## histone H2A.V (XP_020934317.1) in Sus scrofa

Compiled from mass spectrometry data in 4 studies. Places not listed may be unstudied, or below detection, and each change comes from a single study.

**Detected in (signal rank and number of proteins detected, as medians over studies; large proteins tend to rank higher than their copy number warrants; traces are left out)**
• muscle satellite cells	#150 of 2700 (1 study)
• heart	#120 of 1300 (2 studies, 83 to 170)
• maxillary alveolar bone	#90 of 430 (1 study)
• triceps brachii muscle	#190 of 950 (1 study)
• biceps femoris muscle	#190 of 910 (1 study)
• skeletal muscle (thigh)	#390 of 1700 (1 study)
• skeletal muscle	#480 of 1800 (2 studies, 150 to 810)
• mandibular alveolar bone	#230 of 400 (1 study)
• skeletal muscle (upper arm)	#490 of 1600 (1 study)

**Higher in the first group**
• GHR knockout vs wild type, in heart of domestic pigs: 1.6-fold (n=8)

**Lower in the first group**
• differentiated vs proliferating, DMD, in satellite cells isolated from skeletal muscle of 3-day-old pigs and expanded in culture: 1.9-fold (n=4)